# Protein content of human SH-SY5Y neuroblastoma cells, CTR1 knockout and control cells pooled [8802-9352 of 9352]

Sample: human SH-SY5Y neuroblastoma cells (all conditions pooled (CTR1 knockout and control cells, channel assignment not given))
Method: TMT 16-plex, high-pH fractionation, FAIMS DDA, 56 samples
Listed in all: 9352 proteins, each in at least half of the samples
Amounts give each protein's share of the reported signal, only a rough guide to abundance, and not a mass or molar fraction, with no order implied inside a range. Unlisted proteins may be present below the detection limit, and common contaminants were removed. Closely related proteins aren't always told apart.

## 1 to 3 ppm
ABHD17C – Alpha/beta hydrolase domain-containing protein 17C
ACVR1B – Activin receptor type-1B
ADCK5 – Uncharacterized aarF domain-containing protein kinase 5
ADIPOR1 – Adiponectin receptor protein 1
ADRA2A – Alpha-2A adrenergic receptor
AGO4 – Protein argonaute-4
AKIRIN1 – Akirin-1
AKR1C2 – Aldo-keto reductase family 1 member C2
AMACR – Alpha-methylacyl-CoA racemase
ANAPC11 – Anaphase-promoting complex subunit 11
ANGEL1 – Protein angel homolog 1
ANKRD13D – Ankyrin repeat domain-containing protein 13D
ANKS6 – Ankyrin repeat and SAM domain-containing protein 6
ARHGEF37 – Rho guanine nucleotide exchange factor 37
ARHGEF39 – Rho guanine nucleotide exchange factor 39
ATF6B – Cyclic AMP-dependent transcription factor ATF-6 beta
ATG4A – Cysteine protease ATG4A
ATXN7L1 – Ataxin-7-like protein 1
BTN3A1 – Butyrophilin subfamily 3 member A1
C16orf86 – Uncharacterized protein C16orf86
CASTOR1 – Cytosolic arginine sensor for mTORC1 subunit 1
CCDC184 – Coiled-coil domain-containing protein 184
CCDC28B – Coiled-coil domain-containing protein 28B
CCSER1 – Serine-rich coiled-coil domain-containing protein 1
CEP20 – Centrosomal protein 20
CHDH – Choline dehydrogenase, mitochondrial
CMPK2 – UMP-CMP kinase 2, mitochondrial
CNTN3 – Contactin-3
COMTD1 – Catechol O-methyltransferase domain-containing protein 1
CRYAB – Alpha-crystallin B chain
CTSH – Pro-cathepsin H
DDX11L8 – Putative ATP-dependent DNA helicase DDX11-like protein 8
DET1 – DET1 homolog
DUSP14 – Dual specificity protein phosphatase 14
EEF2KMT – Protein-lysine N-methyltransferase EEF2KMT
ENDOV – Endonuclease V
F11R – Junctional adhesion molecule A
FAM167A – Protein FAM167A
FAM222B – Protein FAM222B
FEM1C – Protein fem-1 homolog C
FOLR1 – Folate receptor alpha
FRRS1L – DOMON domain-containing protein FRRS1L
GBX2 – Homeobox protein GBX-2
GK5 – Glycerol kinase 5
GPC4 – Glypican-4
GPCPD1 – Glycerophosphocholine phosphodiesterase GPCPD1
GPRASP1 – G-protein coupled receptor-associated sorting protein 1
GRB14 – Growth factor receptor-bound protein 14
GTDC1 – tRNA-queuosine alpha-mannosyltransferase
H3C15 – Histone H3.2
HAGHL – Hydroxyacylglutathione hydrolase-like protein
HBP1 – HMG box-containing protein 1
HEMK1 – MTRF1L release factor glutamine methyltransferase
IFFO1 – Non-homologous end joining factor IFFO1
INPP5E – Phosphatidylinositol polyphosphate 5-phosphatase type IV
JADE2 – E3 ubiquitin-protein ligase Jade-2
KBTBD8 – Kelch repeat and BTB domain-containing protein 8
KDM4C – Lysine-specific demethylase 4C
KIZ – Centrosomal protein kizuna
LAMA4 – Laminin subunit alpha-4
LMF1 – Lipase maturation factor 1
LRRC4B – Leucine-rich repeat-containing protein 4B
LRRCC1 – Leucine-rich repeat and coiled-coil domain-containing protein 1
MAGEE1 – Melanoma-associated antigen E1
MARCHF7 – E3 ubiquitin-protein ligase MARCHF7
MCPH1 – Microcephalin
METTL22 – Methyltransferase-like protein 22
MSANTD3 – Myb/SANT-like DNA-binding domain-containing protein 3
MTUS1 – Microtubule-associated tumor suppressor 1
MYNN – Myoneurin
NABP1 – SOSS complex subunit B2
NDFIP1 – NEDD4 family-interacting protein 1
NDST2 – Bifunctional heparan sulfate N-deacetylase/N-sulfotransferase 2
NEBL – Nebulette
NEK5 – Serine/threonine-protein kinase Nek5
NEU3 – Sialidase-3
PCDH18 – Protocadherin-18
PCDHAC2 – Protocadherin alpha-C2
PCGF5 – Polycomb group RING finger protein 5
PDZD4 – PDZ domain-containing protein 4
PHC3 – Polyhomeotic-like protein 3
PLPP7 – Inactive phospholipid phosphatase 7
PNMA8B – Paraneoplastic antigen-like protein 8B
POTEJ – POTE ankyrin domain family member J
PPDPF – Pancreatic progenitor cell differentiation and proliferation factor
PRRX2 – Paired mesoderm homeobox protein 2
PUSL1 – tRNA pseudouridine synthase-like 1
R3HDM2 – R3H domain-containing protein 2
RENBP – N-acylglucosamine 2-epimerase
RFX2 – DNA-binding protein RFX2
RNF26 – E3 ubiquitin-protein ligase RNF26
RTL8B – Retrotransposon Gag-like protein 8B
RXRA – Retinoic acid receptor RXR-alpha
SCARA3 – Scavenger receptor class A member 3
SCOC – Short coiled-coil protein
SERINC5 – Serine incorporator 5
SFXN5 – Sideroflexin-5
SGIP1 – SH3-containing GRB2-like protein 3-interacting protein 1
SIDT2 – SID1 transmembrane family member 2
SIX6 – Homeobox protein SIX6
SLC19A2 – Thiamine transporter 1
SLC35A5 – UDP-sugar transporter protein SLC35A5
SLC35B1 – Solute carrier family 35 member B1
SPEG – Striated muscle preferentially expressed protein kinase
SRGAP3 – SLIT-ROBO Rho GTPase-activating protein 3
STK17B – Serine/threonine-protein kinase 17B
SYNGR3 – Synaptogyrin-3
TAFAZZIN – Tafazzin
TAP2 – Antigen peptide transporter 2
TCAIM – T-cell activation inhibitor, mitochondrial
TCEAL2 – Transcription elongation factor A protein-like 2
TCTN1 – Tectonic-1
TESMIN – Tesmin
TFPI – Tissue factor pathway inhibitor
TMEM208 – Transmembrane protein 208
TNFRSF10B – Tumor necrosis factor receptor superfamily member 10B
TRAM1L1 – Translocating chain-associated membrane protein 1-like 1
TREX1 – Three-prime repair exonuclease 1
TRIM44 – Tripartite motif-containing protein 44
TRPM4 – Transient receptor potential cation channel subfamily M member 4
TTC39B – Tetratricopeptide repeat protein 39B
UBE2B – Ubiquitin-conjugating enzyme E2 B
UNC93B1 – Protein unc-93 homolog B1
USP21 – Ubiquitin carboxyl-terminal hydrolase 21
WWC1 – Protein KIBRA
ZDHHC7 – Palmitoyltransferase ZDHHC7
ZDHHC8 – Palmitoyltransferase ZDHHC8
ZIK1 – Zinc finger protein interacting with ribonucleoprotein K
ZNF112 – Zinc finger protein 112
ZNF184 – Zinc finger protein 184
ZNF250 – Zinc finger protein 250
ZNF286B – Putative zinc finger protein 286B
ZNF32 – Zinc finger protein 32
ZNF551 – Zinc finger protein 551
ZNF568 – Zinc finger protein 568
ZNF835 – Zinc finger protein 835
ZNF84 – Zinc finger protein 84
ZNF850 – Zinc finger protein 850

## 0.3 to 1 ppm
ABCA13 – ATP-binding cassette sub-family A member 13
ABLIM2 – Actin-binding LIM protein 2
ACTL6B – Actin-like protein 6B
ACVR2B – Activin receptor type-2B
ADAMTS1 – A disintegrin and metalloproteinase with thrombospondin motifs 1
ADAMTS7 – A disintegrin and metalloproteinase with thrombospondin motifs 7
ADAMTSL2 – ADAMTS-like protein 2
ADGRB3 – Adhesion G protein-coupled receptor B3
ADGRE2 – Adhesion G protein-coupled receptor E2
ADPRHL1 – Inactive ADP-ribosyltransferase ARH2
AGTRAP – Type-1 angiotensin II receptor-associated protein
AHNAK2 – Protein AHNAK2
AIG1 – Androgen-induced gene 1 protein
AKAP6 – A-kinase anchor protein 6
ANKLE1 – Ankyrin repeat and LEM domain-containing protein 1
ANKRA2 – Ankyrin repeat family A protein 2
ANKRD39 – Ankyrin repeat domain-containing protein 39
APC2 – Adenomatous polyposis coli protein 2
ARID5B – AT-rich interactive domain-containing protein 5B
ARL4C – ADP-ribosylation factor-like protein 4C
ATG4D – Cysteine protease ATG4D
ATP10D – Phospholipid-transporting ATPase VD
ATP8B2 – Phospholipid-transporting ATPase ID
AVIL – Advillin
B4GALNT3 – Beta-1,4-N-acetylgalactosaminyltransferase 3
B4GALT5 – Beta-1,4-galactosyltransferase 5
B9D2 – B9 domain-containing protein 2
BEND7 – BEN domain-containing protein 7
BMERB1 – bMERB domain-containing protein 1
BTRC – F-box/WD repeat-containing protein 1A
C1QTNF6 – Complement C1q tumor necrosis factor-related protein 6
C2CD4C – C2 calcium-dependent domain-containing protein 4C
C2orf72 – Uncharacterized protein C2orf72
C5orf34 – Uncharacterized protein C5orf34
CA5B – Carbonic anhydrase 5B, mitochondrial
CA8 – Carbonic anhydrase-related protein
CACNB2 – Voltage-dependent L-type calcium channel subunit beta-2
CALB1 – Calbindin
CAMSAP3 – Calmodulin-regulated spectrin-associated protein 3
CCDC15 – Coiled-coil domain-containing protein 15
CCHCR1 – Coiled-coil alpha-helical rod protein 1
CCNE2 – G1/S-specific cyclin-E2
CCNF – Cyclin-F
CD274 – Programmed cell death 1 ligand 1
CDCA4 – Cell division cycle-associated protein 4
CEP15 – Centrosomal protein 15
CEP72 – Centrosomal protein of 72 kDa
CEP85L – Centrosomal protein of 85 kDa-like
CERK – Ceramide kinase
COA8 – Cytochrome c oxidase assembly factor 8
COL11A1 – Collagen alpha-1(XI) chain
COL6A3 – Collagen alpha-3(VI) chain
CPLANE1 – Ciliogenesis and planar polarity effector 1
CPLANE2 – Ciliogenesis and planar polarity effector 2
CPLX2 – Complexin-2
CREB3L2 – Cyclic AMP-responsive element-binding protein 3-like protein 2
CSRP3 – Cysteine and glycine-rich protein 3
CTAGE15 – cTAGE family member 15
CUX2 – Homeobox protein cut-like 2
DCAF17 – DDB1- and CUL4-associated factor 17
DEAF1 – Deformed epidermal autoregulatory factor 1 homolog
DEF8 – Differentially expressed in FDCP 8 homolog
DENND3 – DENN domain-containing protein 3
DGKI – Diacylglycerol kinase iota
DGKQ – Diacylglycerol kinase theta
DHRSX – Polyprenol dehydrogenase
DIPK2A – Divergent protein kinase domain 2A
DLG2 – Disks large homolog 2
DNAAF9 – Dynein axonemal assembly factor 9
DNAJA4 – DnaJ homolog subfamily A member 4
DUSP16 – Dual specificity protein phosphatase 16
E2F1 – Transcription factor E2F1
E2F2 – Transcription factor E2F2
E2F7 – Transcription factor E2F7
EEF1AKMT2 – EEF1A lysine methyltransferase 2
EID2 – EP300-interacting inhibitor of differentiation 2
EIF1B – Eukaryotic translation initiation factor 1b
ELAC1 – Zinc phosphodiesterase ELAC protein 1
EP400P1 – Putative EP400-like protein
ERAP2 – Endoplasmic reticulum aminopeptidase 2
ERFE – Erythroferrone
F13A1 – Coagulation factor XIII A chain
F3 – Tissue factor
FADS3 – Fatty acid desaturase 3
FAM200B – Protein FAM200B
FAM53B – Protein FAM53B
FAM72D – Protein FAM72D
FBF1 – Fas-binding factor 1
FBXO33 – F-box only protein 33
FBXO36 – F-box only protein 36
FBXO44 – F-box only protein 44
FDXACB1 – Ferredoxin-fold anticodon-binding domain-containing protein 1
FOXM1 – Forkhead box protein M1
FSIP1 – Fibrous sheath-interacting protein 1
FUZ – Protein fuzzy homolog
GALNT10 – Polypeptide N-acetylgalactosaminyltransferase 10
GARNL3 – GTPase-activating Rap/Ran-GAP domain-like protein 3
GAS8 – Dynein regulatory complex subunit 4
GCNT2 – N-acetyllactosaminide beta-1,6-N-acetylglucosaminyl-transferase
GIN1 – Gypsy retrotransposon integrase-like protein 1
GLB1L – Beta-galactosidase-1-like protein
GLB1L2 – Beta-galactosidase-1-like protein 2
GLYCTK – Glycerate kinase
GMPR – GMP reductase 1
GPRC5C – G-protein coupled receptor family C group 5 member C
GRIA4 – Glutamate receptor 4
GXYLT2 – Glucoside xylosyltransferase 2
HAPSTR1 – HUWE1-associated protein modifying stress responses 1
HERC3 – Probable E3 ubiquitin-protein ligase HERC3
HHAT – Protein-cysteine N-palmitoyltransferase HHAT
HOXD13 – Homeobox protein Hox-D13
HSPA6 – Heat shock 70 kDa protein 6
IFI30 – Gamma-interferon-inducible lysosomal thiol reductase
IGSF9B – Protein turtle homolog B
IQCD – Dynein regulatory complex protein 10
IQCE – IQ domain-containing protein E
ITGA3 – Integrin alpha-3
JDP2 – Jun dimerization protein 2
JUN – Transcription factor Jun
KCNAB2 – Voltage-gated potassium channel subunit beta-2
KCTD16 – BTB/POZ domain-containing protein KCTD16
KDELR3 – ER lumen protein-retaining receptor 3
KIAA0232 – Uncharacterized protein KIAA0232
KIFC3 – Kinesin-like protein KIFC3
KLF7 – Krueppel-like factor 7
KLHL2 – Kelch-like protein 2
KLHL29 – Kelch-like protein 29
LAMA1 – Laminin subunit alpha-1
LBH – Protein LBH
LENG9 – Leukocyte receptor cluster member 9
LIN52 – Protein lin-52 homolog
LRFN1 – Leucine-rich repeat and fibronectin type III domain-containing protein 1
LRP5 – Low-density lipoprotein receptor-related protein 5
LRRC28 – Leucine-rich repeat-containing protein 28
LRRC75A – Leucine-rich repeat-containing protein 75A
LYSET – Lysosomal enzyme trafficking factor
MACROD2 – ADP-ribose glycohydrolase MACROD2
MAGEA10 – Melanoma-associated antigen 10
MANEAL – Glycoprotein endo-alpha-1,2-mannosidase-like protein
MAP3K12 – Mitogen-activated protein kinase kinase kinase 12
MAP6 – Microtubule-associated protein 6
MBNL2 – Muscleblind-like protein 2
MDM1 – Nuclear protein MDM1
MECOM – Histone-lysine N-methyltransferase MECOM
MFSD14A – Hippocampus abundant transcript 1 protein
MID2 – Probable E3 ubiquitin-protein ligase MID2
MIER2 – Mesoderm induction early response protein 2
MMP24OS – Protein MMP24OS
MREG – Melanoregulin
MTRFR – Mitochondrial translation release factor in rescue
MVP – Major vault protein
MYH15 – Myosin-15
MYO1A – Unconventional myosin-Ia
MYT1 – Myelin transcription factor 1
NAALAD2 – N-acetylated-alpha-linked acidic dipeptidase 2
NADK – NAD kinase
NANOS1 – Nanos homolog 1
NAPEPLD – N-acyl-phosphatidylethanolamine-hydrolyzing phospholipase D
NEDD9 – Enhancer of filamentation 1
NELL2 – Protein kinase C-binding protein NELL2
NEMP2 – Nuclear envelope integral membrane protein 2
NFASC – Neurofascin
NFE2L1 – Endoplasmic reticulum membrane sensor NFE2L1
NGEF – Ephexin-1
NIPSNAP3B – Protein NipSnap homolog 3B
NOMO1 – BOS complex subunit NOMO1
NPTX1 – Neuronal pentraxin-1
NPTX2 – Neuronal pentraxin-2
NRP2 – Neuropilin-2
NSUN5P2 – Putative methyltransferase NSUN5C
NTRK1 – High affinity nerve growth factor receptor
NUDT22 – Uridine diphosphate glucose pyrophosphatase NUDT22
NUDT7 – Peroxisomal coenzyme A diphosphatase NUDT7
NXPE3 – NXPE family member 3
OAF – Out at first protein homolog
ODAD4 – Outer dynein arm-docking complex subunit 4
ODF2L – Protein BCAP
OLFML3 – Olfactomedin-like protein 3
ORMDL3 – ORM1-like protein 3
OSER1 – Oxidative stress-responsive serine-rich protein 1
PALM2AKAP2 – PALM2-AKAP2 fusion protein
PAQR7 – Membrane progestin receptor alpha
PCDHA4 – Protocadherin alpha-4
PCDHA6 – Protocadherin alpha-6
PCDHB2 – Protocadherin beta-2
PCNX1 – Pecanex-like protein 1
PCP4 – Calmodulin regulator protein PCP4
PDE7A – High affinity 3',5'-cyclic-AMP phosphodiesterase 7A
PDE7B – 3',5'-cyclic-AMP phosphodiesterase 7B
PEDS1 – Plasmanylethanolamine desaturase 1
PEG3 – Paternally-expressed gene 3 protein
PHTF2 – Protein PHTF2
PIGV – GPI alpha-1,6-mannosyltransferase 2
PIK3AP1 – Phosphoinositide 3-kinase adapter protein 1
PLEKHM3 – Pleckstrin homology domain-containing family M member 3
PLK4 – Serine/threonine-protein kinase PLK4
PMS2CL – Protein PMS2CL
POLD4 – DNA polymerase delta subunit 4
POTEF – POTE ankyrin domain family member F
PPARD – Peroxisome proliferator-activated receptor delta
PPP1R16B – Protein phosphatase 1 regulatory inhibitor subunit 16B
PPP1R3E – Protein phosphatase 1 regulatory subunit 3E
PPP2R2B – Serine/threonine-protein phosphatase 2A 55 kDa regulatory subunit B beta isoform
PRADC1 – Protease-associated domain-containing protein 1
PROM1 – Prominin-1
PRRG1 – Transmembrane gamma-carboxyglutamic acid protein 1
PTPRJ – Receptor-type tyrosine-protein phosphatase eta
PTPRO – Receptor-type tyrosine-protein phosphatase O
PWWP2B – PWWP domain-containing protein 2B
RAB11A – Ras-related protein Rab-11A
RAB11FIP3 – Rab11 family-interacting protein 3
RAB19 – Ras-related protein Rab-19
RALGDS – Ral guanine nucleotide dissociation stimulator
RARB – Retinoic acid receptor beta
RBM47 – RNA-binding protein 47
RBMS2 – RNA-binding motif, single-stranded-interacting protein 2
RELB – Transcription factor RelB
RESF1 – Retroelement silencing factor 1
RFFL – E3 ubiquitin-protein ligase rififylin
RFTN2 – Raftlin-2
RGS3 – Regulator of G-protein signaling 3
RHBDF1 – Inactive rhomboid protein 1
RIT1 – GTP-binding protein Rit1
RNF112 – RING finger protein 112
ROBO2 – Roundabout homolog 2
RPP21 – Ribonuclease P protein subunit p21
RPS6KA2 – Ribosomal protein S6 kinase alpha-2
RUBCN – Run domain Beclin-1-interacting and cysteine-rich domain-containing protein
RXYLT1 – Ribitol-5-phosphate xylosyltransferase 1
S100A16 – Protein S100-A16
SAMD14 – Sterile alpha motif domain-containing protein 14
SCG5 – Neuroendocrine protein 7B2
SDC4 – Syndecan-4
SDSL – Serine dehydratase-like
SEMA4F – Semaphorin-4F
SEMA6A – Semaphorin-6A
SERPINB8 – Serpin B8
SERPINB9 – Serpin B9
SETD4 – SET domain-containing protein 4
SGSM2 – Small G protein signaling modulator 2
SH2D3C – SH2 domain-containing protein 3C
SKIDA1 – SKI/DACH domain-containing protein 1
SLC10A7 – Sodium/bile acid cotransporter 7
SLC1A1 – Excitatory amino acid transporter 3
SLC25A38 – Mitochondrial glycine transporter
SLC29A2 – Equilibrative nucleoside transporter 2
SLC2A6 – Solute carrier family 2, facilitated glucose transporter member 6
SLC46A1 – Proton-coupled folate transporter
SLC6A8 – Sodium- and chloride-dependent creatine transporter 1
SLCO3A1 – Solute carrier organic anion transporter family member 3A1
SLITRK5 – SLIT and NTRK-like protein 5
SOBP – Sine oculis-binding protein homolog
SPIDR – DNA repair-scaffolding protein
SPOCK1 – Testican-1
SPPL3 – Signal peptide peptidase-like 3
SPTB – Spectrin beta chain, erythrocytic
ST13P4 – Putative protein FAM10A4
ST13P5 – Putative protein FAM10A5
ST3GAL1 – CMP-N-acetylneuraminate-beta-galactosamide-alpha-2,3-sialyltransferase 1
STK40 – Serine/threonine-protein kinase 40
STOML1 – Stomatin-like protein 1
STON2 – Stonin-2
STXBP5L – Syntaxin-binding protein 5-like
SUPT20HL2 – Transcription factor SPT20 homolog-like 2
SWT1 – Transcriptional protein SWT1
SYT4 – Synaptotagmin-4
TAF4B – Transcription initiation factor TFIID subunit 4B
TANGO2 – Transport and Golgi organization protein 2 homolog
TBRG1 – Transforming growth factor beta regulator 1
TCEAL8 – Transcription elongation factor A protein-like 8
TCEANC – Transcription elongation factor A N-terminal and central domain-containing protein
TCF7 – Transcription factor 7
TCF7L1 – Transcription factor 7-like 1
TEN1 – CST complex subunit TEN1
TENT5A – Terminal nucleotidyltransferase 5A
TESK1 – Dual specificity testis-specific protein kinase 1
TET3 – Methylcytosine dioxygenase TET3
TEX9 – Testis-expressed protein 9
TGDS – dTDP-D-glucose 4,6-dehydratase
TGFB2 – Transforming growth factor beta-2 proprotein
THAP10 – THAP domain-containing protein 10
THAP5 – THAP domain-containing protein 5
TIGD5 – Tigger transposable element-derived protein 5
TMEM62 – Transmembrane protein 62
TMEM98 – Transmembrane protein 98
TMIGD2 – Transmembrane and immunoglobulin domain-containing protein 2
TNC – Tenascin
TOB2 – Protein Tob2
TRERF1 – Transcriptional-regulating factor 1
TRIL – TLR4 interactor with leucine rich repeats
TRIM23 – E3 ubiquitin-protein ligase TRIM23
TRIM34 – E3 ubiquitin-protein ligase TRIM34
TRIM35 – E3 ubiquitin-protein ligase TRIM35
TRIM47 – E3 ubiquitin-protein ligase TRIM47
TRMT12 – tRNA wybutosine-synthesizing protein 2 homolog
TSPAN15 – Tetraspanin-15
UBB – Polyubiquitin-B
UBE2L5 – Ubiquitin-conjugating enzyme E2 L5
UBL3 – Ubiquitin-like protein 3
UGT8 – 2-hydroxyacylsphingosine 1-beta-galactosyltransferase
ULK2 – Serine/threonine-protein kinase ULK2
USP12 – Ubiquitin carboxyl-terminal hydrolase 12
UTP14C – U3 small nucleolar RNA-associated protein 14 homolog C
VAMP5 – Vesicle-associated membrane protein 5
WASF3 – Actin-binding protein WASF3
WHAMM – WASP homolog-associated protein with actin, membranes and microtubules
WIPF3 – WAS/WASL-interacting protein family member 3
XRCC2 – DNA repair protein XRCC2
ZBTB37 – Zinc finger and BTB domain-containing protein 37
ZBTB45 – Zinc finger and BTB domain-containing protein 45
ZC3H11B – Zinc finger CCCH domain-containing protein 11B
ZDHHC18 – Palmitoyltransferase ZDHHC18
ZFP90 – Zinc finger protein 90 homolog
ZKSCAN2 – Zinc finger protein with KRAB and SCAN domains 2
ZKSCAN3 – Zinc finger protein with KRAB and SCAN domains 3
ZKSCAN5 – Zinc finger protein with KRAB and SCAN domains 5
ZMAT3 – Zinc finger matrin-type protein 3
ZMYM5 – Zinc finger MYM-type protein 5
ZMYND19 – Zinc finger MYND domain-containing protein 19
ZNF12 – Zinc finger protein 12
ZNF141 – Zinc finger protein 141
ZNF221 – Zinc finger protein 221
ZNF235 – Zinc finger protein 235
ZNF236 – Zinc finger protein 236
ZNF248 – Zinc finger protein 248
ZNF26 – Zinc finger protein 26
ZNF320 – Zinc finger protein 320
ZNF341 – Zinc finger protein 341
ZNF385A – Zinc finger protein 385A
ZNF414 – Zinc finger protein 414
ZNF432 – Zinc finger protein 432
ZNF490 – Zinc finger protein 490
ZNF529 – Zinc finger protein 529
ZNF555 – Zinc finger protein 555
ZNF624 – Zinc finger protein 624
ZNF628 – Zinc finger protein 628
ZNF660 – Zinc finger protein 660
ZNF69 – Zinc finger protein 69
ZNF775 – Zinc finger protein 775
ZNF777 – Zinc finger protein 777
ZNF814 – Zinc finger protein 814
ZNF92 – Zinc finger protein 92
ZNG1C – Zinc-regulated GTPase metalloprotein activator 1C
ZRANB1 – Ubiquitin thioesterase ZRANB1
ZSWIM3 – Zinc finger SWIM domain-containing protein 3
ZSWIM6 – Zinc finger SWIM domain-containing protein 6

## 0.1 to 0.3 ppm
AMH – Muellerian-inhibiting factor
B4GALT6 – Beta-1,4-galactosyltransferase 6
BHMT – Betaine--homocysteine S-methyltransferase 1
BMP1 – Bone morphogenetic protein 1
CASKIN1 – Caskin-1
CDC42EP2 – Cdc42 effector protein 2
CPEB3 – Cytoplasmic polyadenylation element-binding protein 3
DDX25 – ATP-dependent RNA helicase DDX25
DSE – Dermatan-sulfate epimerase
EPHB3 – Ephrin type-B receptor 3
ERCC6L2 – DNA excision repair protein ERCC-6-like 2
FAAP20 – Fanconi anemia core complex-associated protein 20
FAM174C – Protein FAM174C
FANCM – Fanconi anemia group M protein
FAP – Prolyl endopeptidase FAP
GPD1 – Glycerol-3-phosphate dehydrogenase [NAD(+)], cytoplasmic
HLA-E – HLA class I histocompatibility antigen, alpha chain E
IDNK – Probable gluconokinase
KAT2B – Histone acetyltransferase KAT2B
KLHL3 – Kelch-like protein 3
LRRK1 – Leucine-rich repeat serine/threonine-protein kinase 1
LRRN1 – Leucine-rich repeat neuronal protein 1
MBD5 – Methyl-CpG-binding domain protein 5
MTMR7 – Phosphatidylinositol-3-phosphate phosphatase MTMR7
MYL1 – Myosin light chain 1/3, skeletal muscle isoform
MYO1F – Unconventional myosin-If
NINJ1 – Ninjurin-1
NR4A3 – Nuclear receptor subfamily 4 group A member 3
OGFRL1 – Opioid growth factor receptor-like protein 1
ONECUT3 – One cut domain family member 3
PDE11A – Dual 3',5'-cyclic-AMP and -GMP phosphodiesterase 11A
PGAM4 – Probable phosphoglycerate mutase 4
PHOSPHO2 – Pyridoxal phosphate phosphatase PHOSPHO2
PHYKPL – 5-phosphohydroxy-L-lysine phospho-lyase
PLCL1 – Inactive phospholipase C-like protein 1
PLEKHF1 – Pleckstrin homology domain-containing family F member 1
PLXNC1 – Plexin-C1
PTPRM – Receptor-type tyrosine-protein phosphatase mu
REPS2 – RalBP1-associated Eps domain-containing protein 2
RNPEPL1 – Aminopeptidase RNPEPL1
SCN2A – Sodium channel protein type 2 subunit alpha
SH3RF3 – E3 ubiquitin-protein ligase SH3RF3
SLC22A15 – Solute carrier family 22 member 15
SLC25A23 – Mitochondrial adenyl nucleotide antiporter SLC25A23
SLC4A11 – Solute carrier family 4 member 11
SLIT2 – Slit homolog 2 protein
SPRING1 – SREBP regulating gene protein
SPRY1 – Protein sprouty homolog 1
ST8SIA2 – Alpha-2,8-sialyltransferase 8B
SYNGAP1 – Ras/Rap GTPase-activating protein SynGAP
TCP11L2 – T-complex protein 11-like protein 2
TMCC2 – Transmembrane and coiled-coil domains protein 2
TMEM185A – Transmembrane protein 185A
TOGARAM1 – TOG array regulator of axonemal microtubules protein 1
TRMO – tRNA (adenine(37)-N6)-methyltransferase
WSB2 – WD repeat and SOCS box-containing protein 2
XKR5 – XK-related protein 5
YPEL2 – Protein yippee-like 2
ZBTB48 – Zinc finger and BTB domain-containing protein 48
ZNF343 – Zinc finger protein 343
ZNF347 – Zinc finger protein 347
ZNF395 – Zinc finger protein 395
ZNF554 – Zinc finger protein 554
ZNF70 – Zinc finger protein 70
ZNF710 – Zinc finger protein 710
ZNF862 – Zinc finger protein 862
ZXDB – Zinc finger X-linked protein ZXDB